Title: AGR2 – Anterior gradient 2, protein disulphide isomerase family member, Canis lupus [F1PUR5]

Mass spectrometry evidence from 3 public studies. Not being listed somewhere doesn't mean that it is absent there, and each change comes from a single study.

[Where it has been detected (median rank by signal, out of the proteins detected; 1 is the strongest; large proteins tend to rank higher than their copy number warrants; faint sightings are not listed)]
  MDCK cells (Canis lupus familiaris with Influenza A virus) — no. 900 of 1300 (1 study)
  SI-6 cells (Canis lupus familiaris with Influenza A virus) — no. 930 of 1300 (1 study)

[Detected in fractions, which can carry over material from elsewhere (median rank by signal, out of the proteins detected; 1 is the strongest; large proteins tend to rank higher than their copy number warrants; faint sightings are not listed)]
  proximal colon, mucus — no. 27 of 3200 (1 study)
  ileum, mucus — no. 38 of 3100 (1 study)
  distal colon, mucus — no. 42 of 3600 (1 study)
  cecum, mucus — no. 52 of 2700 (1 study)
  jejunum, mucus — no. 140 of 3500 (1 study)
  duodenum, mucus — no. 200 of 3300 (1 study)

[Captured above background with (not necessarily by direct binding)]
  Pals1-APEX2-EGFP (0 min) vs NES-APEX2 control, in streptavidin pull-downs of APEX2 proximity-labelled proteins from MDCK-II cells: 12× (n=4)